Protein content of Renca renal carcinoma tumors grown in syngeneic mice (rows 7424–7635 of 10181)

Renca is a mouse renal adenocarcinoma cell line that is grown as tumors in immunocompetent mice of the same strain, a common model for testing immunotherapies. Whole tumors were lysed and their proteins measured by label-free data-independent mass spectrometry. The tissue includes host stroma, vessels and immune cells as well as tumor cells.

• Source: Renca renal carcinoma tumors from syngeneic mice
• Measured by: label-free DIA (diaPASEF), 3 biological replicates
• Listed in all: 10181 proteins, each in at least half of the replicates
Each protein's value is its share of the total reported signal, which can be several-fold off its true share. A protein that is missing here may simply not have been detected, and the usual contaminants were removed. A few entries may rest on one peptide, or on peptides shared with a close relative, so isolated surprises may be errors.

7424. Ibtk (Inhibitor of Bruton tyrosine kinase); 4.5 ppm
7425. Tmem68 (DGAT1/2-independent enzyme synthesizing storage lipids); 4.5 ppm
7426. Furin (Furin); 4.5 ppm
7427. Smyd3 (Histone-lysine N-methyltransferase SMYD3); 4.5 ppm
7428. Rab28 (Ras-related protein Rab-28); 4.5 ppm
7429. Mnd1 (Meiotic nuclear division protein 1 homolog); 4.5 ppm
7430. Cenpb (Major centromere autoantigen B); 4.5 ppm
7431. Wwox (WW domain-containing oxidoreductase); 4.5 ppm
7432. Arid4b (AT-rich interactive domain-containing protein 4B); 4.5 ppm
7433. Myom1 (Myomesin-1); 4.5 ppm, detected in 2 of 3
7434. Rnf26 (E3 ubiquitin-protein ligase RNF26); 4.5 ppm
7435. Zfyve19 (Abscission/NoCut checkpoint regulator); 4.5 ppm
7436. Elovl7 (Very long chain fatty acid elongase 7); 4.5 ppm
7437. Elovl1 (Very long chain fatty acid elongase 1); 4.5 ppm
7438. Suox (Sulfite oxidase, mitochondrial); 4.5 ppm
7439. Frmd4a (FERM domain-containing protein 4A); 4.5 ppm
7440. Pigl (N-acetylglucosaminyl-phosphatidylinositol de-N-acetylase); 4.5 ppm
7441. Clca3a1 (Calcium-activated chloride channel regulator 3A-1); 4.5 ppm
7442. Proser1 (Proline and serine-rich protein 1); 4.5 ppm
7443. Zfp292 (Zinc finger protein 292); 4.5 ppm
7444. Stxbp4 (Syntaxin-binding protein 4); 4.5 ppm
7445. Dmac1 (Distal membrane-arm assembly complex protein 1); 4.5 ppm
7446. Dpt (Dermatopontin); 4.5 ppm
7447. Rc3h1 (Roquin-1); 4.5 ppm
7448. P01756 (Ig heavy chain V region MOPC 104E); 4.5 ppm
7449. Ggnbp2 (Gametogenetin-binding protein 2); 4.5 ppm
7450. Vps13b (Intermembrane lipid transfer protein VPS13B); 4.5 ppm
7451. Bag4 (BAG family molecular chaperone regulator 4); 4.5 ppm
7452. Zfx (Zinc finger X-chromosomal protein); 4.5 ppm
7453. Slc35e2a (Solute carrier family 35 member E2A); 4.4 ppm
7454. Ift46 (Intraflagellar transport protein 46 homolog); 4.4 ppm
7455. Snx25 (Sorting nexin-25); 4.4 ppm
7456. Tut4 (Terminal uridylyltransferase 4); 4.4 ppm
7457. Mitf (Microphthalmia-associated transcription factor); 4.4 ppm
7458. Slc38a9 (Neutral amino acid transporter 9); 4.4 ppm
7459. Cd34 (Hematopoietic progenitor cell antigen CD34); 4.4 ppm
7460. Gtpbp10 (GTP-binding protein 10); 4.4 ppm
7461. Cir1 (Corepressor interacting with RBPJ 1); 4.4 ppm
7462. Znf639 (Zinc finger protein 639); 4.4 ppm
7463. Trim35 (E3 ubiquitin-protein ligase TRIM35); 4.4 ppm
7464. Igsf6 (Immunoglobulin superfamily member 6); 4.4 ppm
7465. Nmrk1 (Nicotinamide riboside kinase 1); 4.4 ppm
7466. Itpk1 (Inositol-tetrakisphosphate 1-kinase); 4.4 ppm
7467. Samd1 (Sterile alpha motif domain-containing protein 1); 4.4 ppm
7468. Arid5a (AT-rich interactive domain-containing protein 5A); 4.4 ppm
7469. Tgs1 (Trimethylguanosine synthase); 4.4 ppm
7470. Il33 (Interleukin-33); 4.4 ppm
7471. Msl2 (E3 ubiquitin-protein ligase MSL2); 4.4 ppm
7472. Mgrn1 (E3 ubiquitin-protein ligase MGRN1); 4.4 ppm
7473. Irag2 (Inositol 1,4,5-triphosphate receptor associated 2); 4.4 ppm
7474. Dusp11 (RNA/RNP complex-1-interacting phosphatase); 4.4 ppm
7475. Naf1 (H/ACA ribonucleoprotein complex non-core subunit NAF1); 4.4 ppm
7476. Lzts2 (Leucine zipper putative tumor suppressor 2); 4.4 ppm
7477. Ezh1 (Histone-lysine N-methyltransferase EZH1); 4.4 ppm
7478. Atg13 (Autophagy-related protein 13); 4.4 ppm
7479. Cox17 (Cytochrome c oxidase copper chaperone); 4.4 ppm
7480. Ccl9 (C-C motif chemokine 9); 4.4 ppm
7481. Dusp28 (Dual specificity phosphatase 28); 4.4 ppm
7482. Sned1 (Sushi, nidogen and EGF-like domain-containing protein 1); 4.4 ppm
7483. Slc25a34 (Solute carrier family 25 member 34); 4.4 ppm
7484. Entpd4 (Ectonucleoside triphosphate diphosphohydrolase 4); 4.4 ppm
7485. Ddx59 (Probable ATP-dependent RNA helicase DDX59); 4.4 ppm
7486. Mapkapk3 (MAP kinase-activated protein kinase 3); 4.4 ppm
7487. Gucy2e (Retinal guanylyl cyclase 1); 4.4 ppm, detected in 2 of 3
7488. Trim31 (E3 ubiquitin-protein ligase TRIM31); 4.4 ppm
7489. Slc43a1 (Large neutral amino acids transporter small subunit 3); 4.4 ppm
7490. Fbxl4 (F-box/LRR-repeat protein 4); 4.4 ppm
7491. Bcl9l (B-cell CLL/lymphoma 9-like protein); 4.4 ppm
7492. Zeb2 (Zinc finger E-box-binding homeobox 2); 4.4 ppm
7493. Fem1aa (Protein fem-1 homolog A-A); 4.4 ppm
7494. Treml1 (Trem-like transcript 1 protein); 4.4 ppm
7495. Mafk (Transcription factor MafK); 4.4 ppm
7496. Custos (Protein CUSTOS); 4.4 ppm
7497. Igfals (Insulin-like growth factor-binding protein complex acid labile subunit); 4.4 ppm
7498. Adap2 (Arf-GAP with dual PH domain-containing protein 2); 4.4 ppm
7499. Cd300c2 (CMRF-35-like molecule 4); 4.4 ppm, detected in 2 of 3
7500. Smap (Small acidic protein); 4.3 ppm
7501. Orm1 (Alpha-1-acid glycoprotein 1); 4.3 ppm
7502. Lpar2 (Lysophosphatidic acid receptor 2); 4.3 ppm
7503. Rarg (Retinoic acid receptor gamma); 4.3 ppm
7504. Zdhhc24 (Probable palmitoyltransferase ZDHHC24); 4.3 ppm
7505. Prkdc (DNA-dependent protein kinase catalytic subunit); 4.3 ppm
7506. Mbtps1 (Membrane-bound transcription factor site-1 protease); 4.3 ppm
7507. Tgif2 (Homeobox protein TGIF2); 4.3 ppm
7508. Sppl3 (Signal peptide peptidase-like 3); 4.3 ppm
7509. Tti2 (TELO2-interacting protein 2); 4.3 ppm
7510. Septin6 (Septin-6); 4.3 ppm
7511. Mest (Mesoderm-specific transcript protein); 4.3 ppm
7512. Bad (Bcl2-associated agonist of cell death); 4.3 ppm
7513. Gimap9 (GTPase IMAP family member 9); 4.3 ppm
7514. Orai1 (Calcium release-activated calcium channel protein 1); 4.3 ppm
7515. Gramd1b (Protein Aster-B); 4.3 ppm
7516. Nfkbia (NF-kappa-B inhibitor alpha); 4.3 ppm
7517. Madd (MAP kinase-activating death domain protein); 4.3 ppm
7518. Crtc1 (CREB-regulated transcription coactivator 1); 4.3 ppm
7519. Tsc22d3 (TSC22 domain family protein 3); 4.3 ppm
7520. Syngr1 (Synaptogyrin-1); 4.3 ppm
7521. Snrnp25 (U11/U12 small nuclear ribonucleoprotein 25 kDa protein); 4.3 ppm
7522. Hmgcr (3-hydroxy-3-methylglutaryl-coenzyme A reductase); 4.3 ppm
7523. Sdhaf2 (Succinate dehydrogenase assembly factor 2, mitochondrial); 4.3 ppm
7524. Icmt (Protein-S-isoprenylcysteine O-methyltransferase); 4.3 ppm
7525. Kctd9 (BTB/POZ domain-containing protein KCTD9); 4.3 ppm
7526. Hdac8 (Histone deacetylase 8); 4.3 ppm
7527. Mafb (Transcription factor MafB); 4.3 ppm, detected in 2 of 3
7528. Atf6b (Cyclic AMP-dependent transcription factor ATF-6 beta); 4.3 ppm
7529. F9 (Coagulation factor IX); 4.3 ppm
7530. Vps54 (Vacuolar protein sorting-associated protein 54); 4.3 ppm
7531. Fbxl6 (F-box/LRR-repeat protein 6); 4.3 ppm
7532. Rbmy/Rbmyf9 (RNA-binding motif protein, Y chromosome); 4.3 ppm
7533. Ercc1 (DNA excision repair protein ERCC-1); 4.3 ppm
7534. Depdc5 (GATOR1 complex protein DEPDC5); 4.3 ppm
7535. Lsm1 (U6 snRNA-associated Sm-like protein LSm1); 4.3 ppm
7536. Sort1 (Sortilin); 4.3 ppm
7537. Nme6 (Nucleoside diphosphate kinase 6); 4.3 ppm
7538. Nin (Ninein); 4.3 ppm
7539. Znf692 (Zinc finger protein 692); 4.3 ppm
7540. Cdk14 (Cyclin-dependent kinase 14); 4.3 ppm
7541. Csnk1g1 (Casein kinase I isoform gamma-1); 4.3 ppm
7542. Rab44 (Ras-related protein Rab-44); 4.3 ppm
7543. Kansl2 (KAT8 regulatory NSL complex subunit 2); 4.3 ppm
7544. Mis18bp1 (Mis18-binding protein 1); 4.3 ppm
7545. Spc25 (Kinetochore protein Spc25); 4.3 ppm
7546. Mppe1 (Metallophosphoesterase 1); 4.2 ppm
7547. Uri1 (Unconventional prefoldin RPB5 interactor); 4.2 ppm
7548. Xiap (E3 ubiquitin-protein ligase XIAP); 4.2 ppm
7549. Ubtd1 (Ubiquitin domain-containing protein 1); 4.2 ppm
7550. Erfe (Erythroferrone); 4.2 ppm
7551. Q8BWG4 (Uncharacterized protein KIAA1755 homolog); 4.2 ppm
7552. Ints6l (Integrator complex subunit 6-like); 4.2 ppm
7553. P01662 (Ig kappa chain V-III region ABPC 22/PC 9245); 4.2 ppm
7554. Map3k3 (Mitogen-activated protein kinase kinase kinase 3); 4.2 ppm
7555. Dnm1 (Dynamin-1); 4.2 ppm
7556. Tfdp1 (Transcription factor Dp-1); 4.2 ppm
7557. Nfatc3 (Nuclear factor of activated T-cells, cytoplasmic 3); 4.2 ppm
7558. Reep2 (Receptor expression-enhancing protein 2); 4.2 ppm
7559. Tmem231 (Transmembrane protein 231); 4.2 ppm
7560. Ccr5 (C-C chemokine receptor type 5); 4.2 ppm
7561. Phf11 (PHD finger protein 11); 4.2 ppm
7562. Pyroxd1 (Pyridine nucleotide-disulfide oxidoreductase domain-containing protein 1); 4.2 ppm
7563. St6galnac4 (Alpha-N-acetyl-neuraminyl-2,3-beta-galactosyl-1,3-N-acetyl-galactosaminide alpha-2,6-sialyltransferase); 4.2 ppm
7564. Fiz1 (Flt3-interacting zinc finger protein 1); 4.2 ppm
7565. Dlg2 (Disks large homolog 2); 4.2 ppm
7566. Hace1 (E3 ubiquitin-protein ligase HACE1); 4.2 ppm
7567. Dse (Dermatan-sulfate epimerase); 4.2 ppm
7568. Prelid1 (PRELI domain-containing protein 1, mitochondrial); 4.2 ppm
7569. Med31 (Mediator of RNA polymerase II transcription subunit 31); 4.2 ppm
7570. Net1 (Neuroepithelial cell-transforming gene 1 protein); 4.2 ppm
7571. Gatad1 (GATA zinc finger domain-containing protein 1); 4.2 ppm
7572. Ninj1 (Ninjurin-1); 4.2 ppm
7573. Pttg1 (Securin); 4.2 ppm
7574. Naa11 (N-alpha-acetyltransferase 11); 4.2 ppm
7575. Rnf181 (E3 ubiquitin-protein ligase RNF181); 4.2 ppm
7576. Plekha8 (Pleckstrin homology domain-containing family A member 8); 4.2 ppm
7577. Ndrg2 (Protein NDRG2); 4.2 ppm
7578. Phf12 (PHD finger protein 12); 4.2 ppm
7579. Palmd (Palmdelphin); 4.2 ppm
7580. Ulk3 (Serine/threonine-protein kinase ULK3); 4.2 ppm
7581. Trim2 (Tripartite motif-containing protein 2); 4.2 ppm
7582. Spryd7 (SPRY domain-containing protein 7); 4.2 ppm
7583. Rad54l (DNA repair and recombination protein RAD54-like); 4.2 ppm
7584. Ppp1r11 (E3 ubiquitin-protein ligase PPP1R11); 4.2 ppm
7585. Atr (Serine/threonine-protein kinase ATR); 4.2 ppm
7586. Dlg5 (Disks large homolog 5); 4.2 ppm
7587. Wipf1 (WAS/WASL-interacting protein family member 1); 4.2 ppm
7588. Dusp14 (Dual specificity protein phosphatase 14); 4.2 ppm
7589. Birc2 (Baculoviral IAP repeat-containing protein 2); 4.2 ppm
7590. Arhgap22 (Rho GTPase-activating protein 22); 4.2 ppm
7591. Coa8 (Cytochrome c oxidase assembly factor 8); 4.1 ppm
7592. Plekhg3 (Pleckstrin homology domain-containing family G member 3); 4.1 ppm
7593. Gphn (Gephyrin); 4.1 ppm
7594. Sfn (14-3-3 protein sigma); 4.1 ppm
7595. Ccdc126 (Coiled-coil domain-containing protein 126); 4.1 ppm
7596. Znf22 (Zinc finger protein 22); 4.1 ppm
7597. Camkk1 (Calcium/calmodulin-dependent protein kinase kinase 1); 4.1 ppm
7598. Trub2 (Pseudouridylate synthase TRUB2, mitochondrial); 4.1 ppm
7599. Grb7 (Growth factor receptor-bound protein 7); 4.1 ppm
7600. Pde7a (High affinity 3',5'-cyclic-AMP phosphodiesterase 7A); 4.1 ppm
7601. Dbndd2 (Dysbindin domain-containing protein 2); 4.1 ppm
7602. Dhrs3 (Short-chain dehydrogenase/reductase 3); 4.1 ppm
7603. Ripk2 (Receptor-interacting serine/threonine-protein kinase 2); 4.1 ppm
7604. Baiap2l2 (BAR/IMD domain-containing adapter protein 2-like 2); 4.1 ppm
7605. Bmal1 (Basic helix-loop-helix ARNT-like protein 1); 4.1 ppm
7606. Gvin1 (Interferon-induced very large GTPase 1); 4.1 ppm
7607. Pkmyt1 (Membrane-associated tyrosine- and threonine-specific cdc2-inhibitory kinase); 4.1 ppm
7608. Nt5c3b (7-methylguanosine phosphate-specific 5'-nucleotidase); 4.1 ppm
7609. Sema4b (Semaphorin-4B); 4.1 ppm
7610. B3galnt1 (UDP-GalNAc:beta-1,3-N-acetylgalactosaminyltransferase 1); 4.1 ppm
7611. Pla2g6 (85/88 kDa calcium-independent phospholipase A2); 4.1 ppm
7612. Dus2 (tRNA-dihydrouridine(20) synthase [NAD(P)+]-like); 4.1 ppm
7613. Prdm10 (PR domain zinc finger protein 10); 4.1 ppm
7614. Stard13 (StAR-related lipid transfer protein 13); 4.1 ppm
7615. Oxld1 (Oxidoreductase-like domain-containing protein 1); 4.1 ppm
7616. Map1b (Microtubule-associated protein 1B); 4.1 ppm
7617. Triap1 (TP53-regulated inhibitor of apoptosis 1); 4.1 ppm
7618. Znf431 (Zinc finger protein 431); 4.1 ppm
7619. Eef2kmt (Protein-lysine N-methyltransferase EEF2KMT); 4.1 ppm
7620. Dolk (Dolichol kinase); 4.1 ppm
7621. Mfap5 (Microfibrillar-associated protein 5); 4.1 ppm
7622. Wdfy4 (WD repeat- and FYVE domain-containing protein 4); 4.1 ppm
7623. Pdk4 ([Pyruvate dehydrogenase (acetyl-transferring)] kinase isozyme 4, mitochondrial); 4.1 ppm, detected in 2 of 3
7624. Plxnb1 (Plexin-B1); 4.1 ppm
7625. Elmo3 (Engulfment and cell motility protein 3); 4.1 ppm
7626. Trnau1ap (tRNA selenocysteine 1-associated protein 1); 4.1 ppm
7627. Hgfac (Hepatocyte growth factor activator serine protease); 4.1 ppm
7628. Ramp2 (Receptor activity-modifying protein 2); 4.1 ppm
7629. Fam210b (Protein FAM210B, mitochondrial); 4.1 ppm
7630. Rabl2 (Rab-like protein 2A); 4.1 ppm
7631. Kif16b (Kinesin-like protein KIF16B); 4.1 ppm
7632. Taf8 (Transcription initiation factor TFIID subunit 8); 4.1 ppm
7633. Fsd1l (FSD1-like protein); 4.1 ppm
7634. Jak3 (Tyrosine-protein kinase JAK3); 4.1 ppm
7635. Senp8 (Sentrin-specific protease 8); 4.1 ppm